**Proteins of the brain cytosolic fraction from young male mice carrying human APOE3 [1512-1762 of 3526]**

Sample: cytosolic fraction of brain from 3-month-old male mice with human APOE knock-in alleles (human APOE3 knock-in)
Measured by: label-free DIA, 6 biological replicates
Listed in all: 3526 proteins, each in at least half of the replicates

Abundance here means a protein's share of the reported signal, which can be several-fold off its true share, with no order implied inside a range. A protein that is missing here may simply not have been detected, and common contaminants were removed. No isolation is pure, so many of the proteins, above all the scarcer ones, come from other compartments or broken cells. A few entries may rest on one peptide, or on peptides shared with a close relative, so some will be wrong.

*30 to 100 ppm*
gene_name	protein	known_location
Aarsd1	Alanyl-tRNA editing protein Aarsd1	cytoplasm
Abhd12	Lysophosphatidylserine lipase ABHD12	endoplasmic reticulum and mitochondrion
Ablim1	Actin-binding LIM protein 1	cytoplasm and cytoskeleton
Acad8	Isobutyryl-CoA dehydrogenase, mitochondrial	mitochondrion
Acadsb	Short/branched chain specific acyl-CoA dehydrogenase, mitochondrial	mitochondrion
Acsl3	Fatty acid CoA ligase Acsl3	mitochondrion and peroxisome
Actn4	Alpha-actinin-4	nucleus and cytoplasm
Adap2	Arf-GAP with dual PH domain-containing protein 2	cytoplasm and cell membrane
Adrm1	Proteasomal ubiquitin receptor ADRM1	cytoplasm and nucleus
Agfg2	Arf-GAP domain and FG repeat-containing protein 2	
Agpat3	1-acyl-sn-glycerol-3-phosphate acyltransferase gamma	endoplasmic reticulum and nucleus
Akr1e2	1,5-anhydro-D-fructose reductase	cytoplasm
Akt3	RAC-gamma serine/threonine-protein kinase	nucleus and cytoplasm
Aldh1b1	Aldehyde dehydrogenase X, mitochondrial	mitochondrion
Ap3s1	AP-3 complex subunit sigma-1	Golgi and cytoplasmic vesicle membrane
Ap3s2	AP-3 complex subunit sigma-2	Golgi and cytoplasmic vesicle membrane
Apex1	DNA repair nuclease/redox regulator APEX1	nucleus and nucleolus
Aprt	Adenine phosphoribosyltransferase	cytoplasm
Arcn1	Coatomer subunit delta	cytoplasm and Golgi
Arf4	ADP-ribosylation factor 4	Golgi and membrane
Arfgef2	Brefeldin A-inhibited guanine nucleotide-exchange protein 2	cytoplasm and membrane
Arhgef2	Rho guanine nucleotide exchange factor 2	cytoplasm and cytoskeleton
Armc6	Armadillo repeat-containing protein 6	
Arpp19	cAMP-regulated phosphoprotein 19	cytoplasm
Arsb	Arylsulfatase B	lysosome and cell surface
Atg4b	Cysteine protease ATG4B	cytoplasm and cytosol
Babam1	BRISC and BRCA1-A complex member 1	cytoplasm and nucleus
Bcat2	Branched-chain-amino-acid aminotransferase, mitochondrial	mitochondrion
Bola2	BolA-like protein 2	cytoplasm and nucleus
Brsk2	Serine/threonine-protein kinase BRSK2	cytoplasm and cytoskeleton
Btf3l4	Transcription factor BTF3 homolog 4	
Bub3	Mitotic checkpoint protein BUB3	nucleus and chromosome
Cacna2d1	Voltage-dependent calcium channel subunit alpha-2/delta-1	membrane and cell membrane
Cadps2	Calcium-dependent secretion activator 2	cytoplasmic vesicle membrane and synapse
Calu	Calumenin	endoplasmic reticulum and Golgi
Carmil2	Capping protein, Arp2/3 and myosin-I linker protein 2	cytoplasm and cytoskeleton
Cask	Peripheral plasma membrane protein CASK	nucleus and cytoplasm
Caskin1	Caskin-1	cytoplasm
Cbr4	3-oxoacyl-[acyl-carrier-protein] reductase	mitochondrion
Cbx3	Chromobox protein homolog 3	nucleus
Ccdc6	Coiled-coil domain-containing protein 6	cytoplasm and cytoskeleton
Cdc42bpa	Serine/threonine-protein kinase MRCK alpha	cytoplasm and cell projection
Cdc42ep4	Cdc42 effector protein 4	endomembrane system and cytoplasm
Cdk1	Cyclin-dependent kinase 1	nucleus and cytoplasm
Cds2	Phosphatidate cytidylyltransferase 2	endoplasmic reticulum
Ces1c	Carboxylesterase 1C	endoplasmic reticulum
Cfap36	Cilia- and flagella-associated protein 36	nucleus and cytoplasm
Chchd2	Coiled-coil-helix-coiled-coil-helix domain-containing protein 2	nucleus and mitochondrion
Ckm	Creatine kinase M-type	cytoplasm
Clic1	Chloride intracellular channel protein 1	nucleus and cytoplasm
Clic4	Chloride intracellular channel protein 4	cytoplasm and cytoskeleton
Clip2	CAP-Gly domain-containing linker protein 2	cytoplasm and cytoskeleton
Clpp	ATP-dependent Clp protease proteolytic subunit, mitochondrial	mitochondrion
Clstn1	Calsyntenin-1	postsynaptic cell membrane and endoplasmic reticulum
Cmbl	Carboxymethylenebutenolidase homolog	cytoplasm and cytosol
Cmpk2	UMP-CMP kinase 2, mitochondrial	mitochondrion
Cnpy2	Protein canopy homolog 2	endoplasmic reticulum
Coq3	Ubiquinone biosynthesis O-methyltransferase, mitochondrial	mitochondrion
Cpne1	Copine-1	nucleus and cytoplasm
Crip2	Cysteine-rich protein 2	
Crtc1	CREB-regulated transcription coactivator 1	cytoplasm and nucleus
Cryzl1	Quinone oxidoreductase-like protein 1	early endosome
Csk	Tyrosine-protein kinase CSK	cytoplasm and cell membrane
Cttnbp2	Cortactin-binding protein 2	cytoplasm and cell cortex
Dclk2	Serine/threonine-protein kinase DCLK2	cytoplasm and cytoskeleton
Ddx42	ATP-dependent RNA helicase DDX42	cytoplasm and nucleus
Dgkz	Diacylglycerol kinase zeta	nucleus and cytoplasm
Dguok	Deoxyguanosine kinase, mitochondrial	mitochondrion and cytoplasm
Dhx15	ATP-dependent RNA helicase DHX15	nucleus and nucleolus
Ech1	Delta(3,5)-Delta(2,4)-dienoyl-CoA isomerase, mitochondrial	mitochondrion and peroxisome
Eif2b4	Translation initiation factor eIF2B subunit delta	cytoplasm and cytosol
Eif2s3x	Eukaryotic translation initiation factor 2 subunit 3, X-linked	cytoplasm and cytosol
Eif3i	Eukaryotic translation initiation factor 3 subunit I	cytoplasm
Eif3j1	Eukaryotic translation initiation factor 3 subunit J-A	cytoplasm
Eif4g2	Eukaryotic translation initiation factor 4 gamma 2	
Eif4g3	Eukaryotic translation initiation factor 4 gamma 3	
Elp1	Elongator complex protein 1	cytoplasm and nucleus
Eml4	Echinoderm microtubule-associated protein-like 4	cytoplasm and cytoskeleton
Enpp6	Glycerophosphocholine cholinephosphodiesterase ENPP6	cell membrane
Erlin2	Erlin-2	endoplasmic reticulum
Ermn	Ermin	cytoplasm and cytoskeleton
Exoc6b	Exocyst complex component 6B	
Exoc8	Exocyst complex component 8	cytoplasm and perinuclear region
Fam98b	Protein FAM98B	nucleus and cytoplasm
Fcsk	L-fucose kinase	
Fermt2	Fermitin family homolog 2	cytoplasm and cell cortex
Fga	Fibrinogen alpha chain	secreted
Flad1	FAD synthase	cytoplasm
Gamt	Guanidinoacetate N-methyltransferase	cell projection and microvillus
Gbe1	1,4-alpha-glucan-branching enzyme	
Gdpgp1	GDP-D-glucose phosphorylase 1	cytoplasm
Glrx5	Glutaredoxin-related protein 5, mitochondrial	mitochondrion
Gltp	Glycolipid transfer protein	cytoplasm
Gng3	Guanine nucleotide-binding protein G(I)/G(S)/G(O) subunit gamma-3	cell membrane
Gpcpd1	Glycerophosphocholine phosphodiesterase GPCPD1	cytoplasm and cytosol
Gpsm1	G-protein-signaling modulator 1	cytoplasm and cytosol
Gpt	Alanine aminotransferase 1	cytoplasm
Gpx4	Phospholipid hydroperoxide glutathione peroxidase GPX4	mitochondrion and cytoplasm
Gripap1	GRIP1-associated protein 1	early endosome membrane and recycling endosome membrane
Gys1	Glycogen [starch] synthase, muscle	
Hadha	Trifunctional enzyme subunit alpha, mitochondrial	mitochondrion
Hapln1	Hyaluronan and proteoglycan link protein 1	secreted and extracellular space
Hbb-b2	Hemoglobin subunit beta-2	
Hebp1	Heme-binding protein 1	cytoplasm
Herc4	Probable E3 ubiquitin-protein ligase HERC4	cytoplasm and cytosol
Hmgcl	Hydroxymethylglutaryl-CoA lyase, mitochondrial	mitochondrion and peroxisome
Hmgcs1	Hydroxymethylglutaryl-CoA synthase, cytoplasmic	cytoplasm
Hmox2	Heme oxygenase 2	microsome membrane and endoplasmic reticulum
Hnrnpll	Heterogeneous nuclear ribonucleoprotein L-like	
Homer1	Homer protein homolog 1	cytoplasm and postsynaptic density
Homer3	Homer protein homolog 3	cytoplasm and postsynaptic density
Hook3	Protein Hook homolog 3	cytoplasm and cytoskeleton
Hsd17b8	(3R)-3-hydroxyacyl-CoA dehydrogenase	mitochondrion
Ikbkg	NF-kappa-B essential modulator	cytoplasm and nucleus
Impact	Protein IMPACT	cytoplasm
Ipcef1	Interactor protein for cytohesin exchange factors 1	cytoplasm and cell membrane
Ipo9	Importin-9	cytoplasm and nucleus
Iqsec1	IQ motif and SEC7 domain-containing protein 1	cytoplasm and nucleus
Isca2	Iron-sulfur cluster assembly 2 homolog, mitochondrial	mitochondrion
Itpr1	Inositol 1,4,5-trisphosphate-gated calcium channel ITPR1	endoplasmic reticulum and cytoplasmic vesicle
Kras	GTPase KRas	cell membrane and endomembrane system
Llgl1	Lethal(2) giant larvae protein homolog 1	early endosome membrane and Golgi
Lrba	Lipopolysaccharide-responsive and beige-like anchor protein	cell membrane and endoplasmic reticulum
Lrpap1	Alpha-2-macroglobulin receptor-associated protein	rough endoplasmic reticulum lumen and endoplasmic reticulum
Lrpprc	Leucine-rich PPR motif-containing protein, mitochondrial	mitochondrion and nucleus
Lsm4	U6 snRNA-associated Sm-like protein LSm4	nucleus
Lzic	Protein LZIC	
Macrod2	ADP-ribose glycohydrolase MACROD2	nucleus
Man2c1	Alpha-mannosidase 2C1	cytoplasm
Map1lc3b	Microtubule-associated protein 1 light chain 3 beta	cytoplasmic vesicle and autophagosome membrane
Map2k6	Dual specificity mitogen-activated protein kinase kinase 6	nucleus and cytoplasm
Map6d1	MAP6 domain-containing protein 1	Golgi and cytoplasm
Mcts1	Malignant T-cell-amplified sequence 1	cytoplasm
Mob4	MOB-like protein phocein	cytoplasm and perinuclear region
Msrb2	Methionine-R-sulfoxide reductase B2, mitochondrial	mitochondrion
Mthfd1l	Monofunctional C1-tetrahydrofolate synthase, mitochondrial	mitochondrion
Mug1	Murinoglobulin-1	secreted
Myo18a	Unconventional myosin-XVIIIa	Golgi and cytoplasm
Naa35	N-alpha-acetyltransferase 35, NatC auxiliary subunit	cytoplasm
Nceh1	Neutral cholesterol ester hydrolase 1	cell membrane and microsome
Ncs1	Neuronal calcium sensor 1	Golgi and postsynaptic density
Ndrg1	Protein NDRG1	cytoplasm and cytosol
Necab1	N-terminal EF-hand calcium-binding protein 1	cytoplasm
Negr1	Neuronal growth regulator 1	cell membrane
Nfs1	Cysteine desulfurase	mitochondrion
Nmt2	Glycylpeptide N-tetradecanoyltransferase 2	cytoplasm and membrane
Nrxn3	Neurexin-3	presynaptic cell membrane
Nt5c2	Cytosolic purine 5'-nucleotidase	cytoplasm and cytosol
Nt5c3b	7-methylguanosine phosphate-specific 5'-nucleotidase	cytoplasm
Nudt2	Bis(5'-nucleosyl)-tetraphosphatase [asymmetrical]	
Oga	Protein O-GlcNAcase	cytoplasm and nucleus
Osbpl8	Oxysterol-binding protein-related protein 8	endoplasmic reticulum and nucleus
Padi2	Protein-arginine deiminase type-2	cytoplasm
Papss1	Bifunctional 3'-phosphoadenosine 5'-phosphosulfate synthase 1	
Pck2	Phosphoenolpyruvate carboxykinase [GTP], mitochondrial	mitochondrion
Pcyox1	Prenylcysteine oxidase 1	lysosome
Pdk3	[Pyruvate dehydrogenase (acetyl-transferring)] kinase isozyme 3, mitochondrial	mitochondrion
Pdpk1	3-phosphoinositide-dependent protein kinase 1	cytoplasm and nucleus
Pex5l	PEX5-related protein	cytoplasm and membrane
Pfkfb2	6-phosphofructo-2-kinase/fructose-2,6-bisphosphatase 2	
Pgbd5	PiggyBac transposable element-derived protein 5	nucleus
Phospho1	Phosphoethanolamine/phosphocholine phosphatase	extracellular vesicle
Plbd2	Putative phospholipase B-like 2	lysosome
Plcl2	Inactive phospholipase C-like protein 2	cytoplasm
Plin3	Perilipin-3	lipid droplet and endosome membrane
Ppm1b	Protein phosphatase 1B	cytoplasm and cytosol
Ppp1cc	Serine/threonine-protein phosphatase PP1-gamma catalytic subunit	cytoplasm and nucleus
Ppp1r11	E3 ubiquitin-protein ligase PPP1R11	
Praf2	PRA1 family protein 2	endosome membrane
Prepl	Prolyl endopeptidase-like	cytoplasm and cytosol
Prkcd	Protein kinase C delta type	cytoplasm and perinuclear region
Prpf19	Pre-mRNA-processing factor 19	nucleus and nucleoplasm
Prrt2	Proline-rich transmembrane protein 2	cell membrane and presynaptic cell membrane
Psmb8	Proteasome subunit beta type-8	cytoplasm and nucleus
Psmf1	Proteasome inhibitor PI31 subunit	cytoplasm and endoplasmic reticulum
Ptk2	Focal adhesion kinase 1	cell junction and focal adhesion
Q8C3W1	Uncharacterized protein C1orf198 homolog	cytoplasm
Rab21	Ras-related protein Rab-21	endoplasmic reticulum and Golgi
Rab3b	Ras-related protein Rab-3B	cell membrane and Golgi
Rab4a	Ras-related protein Rab-4A	membrane and cytoplasm
Rapgef2	Rap guanine nucleotide exchange factor 2	cytoplasm and perinuclear region
Rasal1	RasGAP-activating-like protein 1	
Rbbp4	Histone-binding protein RBBP4	nucleus and chromosome
Rcn2	Reticulocalbin-2	endoplasmic reticulum
Rexo2	Oligoribonuclease, mitochondrial	mitochondrion and cytoplasm
Rgs7	Regulator of G-protein signaling 7	cytoplasm and cytosol
Rims3	Regulating synaptic membrane exocytosis protein 3	synapse
Rnf214	RING finger protein 214	
Rnmt	mRNA cap guanine-N(7) methyltransferase	nucleus
Rpl39	Large ribosomal subunit protein eL39	cytoplasm
Rpn1	Dolichyl-diphosphooligosaccharide--protein glycosyltransferase subunit 1	endoplasmic reticulum
Rps11	Small ribosomal subunit protein uS17	cytoplasm and nucleus
Rps17	Small ribosomal subunit protein eS17	cytoplasm and nucleus
Rraga	Ras-related GTP-binding protein A	cytoplasm and nucleus
Rragc	Ras-related GTP-binding protein C	cytoplasm and nucleus
Rsu1	Ras suppressor protein 1	
RTRAF	RNA transcription, translation and transport factor protein	nucleus and cytoplasm
Ruvbl1	RuvB-like 1	nucleus and nucleoplasm
Ryr2	Ryanodine receptor 2	sarcoplasmic reticulum membrane
S100a13	Protein S100-A13	cytoplasm and secreted
Sar1b	Small COPII coat GTPase SAR1B	endoplasmic reticulum and Golgi
Sbf1	Myotubularin-related protein 5	cytoplasm and perinuclear region
Scp2	Sterol carrier protein 2	cytoplasm and peroxisome
Sdha	Succinate dehydrogenase [ubiquinone] flavoprotein subunit, mitochondrial	mitochondrion
Serpina1c	Alpha-1-antitrypsin 1-3	secreted
Sf3b3	Splicing factor 3B subunit 3	nucleus
Sh3gl3	Endophilin-A3	cytoplasm and early endosome membrane
Sik3	Serine/threonine-protein kinase SIK3	cytoplasm
Sirpa	Tyrosine-protein phosphatase non-receptor type substrate 1	membrane
Slc8a2	Sodium/calcium exchanger 2	cell membrane and basolateral cell membrane
Slk	STE20-like serine/threonine-protein kinase	cytoplasm
Snrpb	Small nuclear ribonucleoprotein-associated protein B	cytoplasm and cytosol
Snta1	Alpha-1-syntrophin	cell membrane and sarcolemma
Snx17	Sorting nexin-17	cytoplasm and early endosome
Snx6	Sorting nexin-6	early endosome membrane and cytoplasmic vesicle
Spag9	C-Jun-amino-terminal kinase-interacting protein 4	cytoplasm and perinuclear region
Src	Proto-oncogene tyrosine-protein kinase Src	cell membrane and mitochondrion
Srgap2	SLIT-ROBO Rho GTPase-activating protein 2	cell membrane and cell projection
Ssb	Lupus La protein homolog	nucleus
Strn3	Striatin-3	cytoplasm and membrane
Stub1	E3 ubiquitin-protein ligase CHIP	cytoplasm and nucleus
Stx7	Syntaxin-7	early endosome membrane
Syn3	Synapsin-3	cytoplasmic vesicle and secretory vesicle
Tiprl	TIP41-like protein	cytoplasm
Tkfc	Triokinase/FMN cyclase	
Tln1	Talin-1	cell projection and ruffle membrane
Tmx2	Thioredoxin-related transmembrane protein 2	endoplasmic reticulum and mitochondrion
Tpr	Nucleoprotein TPR	nucleus and nuclear pore complex
Tprg1l	Tumor protein p63-regulated gene 1-like protein	cytoplasmic vesicle and secretory vesicle
Trmt112	Multifunctional methyltransferase subunit TRM112-like protein	nucleus and nucleoplasm
Trmt6	tRNA (adenine(58)-N(1))-methyltransferase non-catalytic subunit TRM6	nucleus
Tsnax	Translin-associated protein X	cytoplasm and perinuclear region
Ttr	Transthyretin	secreted
Txndc9	Thioredoxin domain-containing protein 9	cytoplasm and nucleus
Txnrd2	Thioredoxin reductase 2, mitochondrial	mitochondrion
Uba6	Ubiquitin-like modifier-activating enzyme 6	
Ubap2l	Ubiquitin-associated protein 2-like	nucleus and chromosome
Ube2z	Ubiquitin-conjugating enzyme E2 Z	cytoplasm and nucleus
Ube4b	Ubiquitin conjugation factor E4 B	cytoplasm and nucleus
Ubqln4	Ubiquilin-4	nucleus and cytoplasm
Uggt1	UDP-glucose:glycoprotein glucosyltransferase 1	endoplasmic reticulum
Uqcrc1	Cytochrome b-c1 complex subunit 1, mitochondrial	mitochondrion
Usp15	Ubiquitin carboxyl-terminal hydrolase 15	cytoplasm and nucleus
Usp7	Ubiquitin carboxyl-terminal hydrolase 7	nucleus and cytoplasm
Vbp1	Prefoldin subunit 3	cytoplasm and nucleus
Vdac3	Non-selective voltage-gated ion channel VDAC3	mitochondrion and membrane
Vps4b	Vacuolar protein sorting-associated protein 4B	late endosome membrane
Vps51	Vacuolar protein sorting-associated protein 51 homolog	Golgi and recycling endosome
Vps52	Vacuolar protein sorting-associated protein 52 homolog	Golgi and endosome membrane
Vps53	Vacuolar protein sorting-associated protein 53 homolog	Golgi and endosome membrane
Vta1	Vacuolar protein sorting-associated protein VTA1 homolog	cytoplasm and endosome membrane